# Protein YIPF3 (YIPF3) in Sus scrofa

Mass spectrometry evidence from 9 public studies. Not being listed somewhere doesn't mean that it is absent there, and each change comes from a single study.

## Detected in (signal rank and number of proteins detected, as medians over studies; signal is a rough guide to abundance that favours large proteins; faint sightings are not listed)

- pancreas — rank 2100 of 6500 (2 studies, 1500 to 2600)
- pituitary gland — rank 2600 of 6400 (1 study)
- liver — rank 2700 of 5600 (1 study)
- proximal colon — rank 2100 of 3500 (1 study)
- pancreatic ductal organoids — rank 3400 of 8300 (1 study)
- anterior pituitary cells — rank 4000 of 6400 (1 study)
- lung — rank 4200 of 6100 (1 study)

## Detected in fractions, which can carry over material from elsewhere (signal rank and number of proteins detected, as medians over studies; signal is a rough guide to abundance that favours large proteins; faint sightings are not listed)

- gastric parietal cells, stimulation-associated vesicles — rank 490 of 2400 (1 study)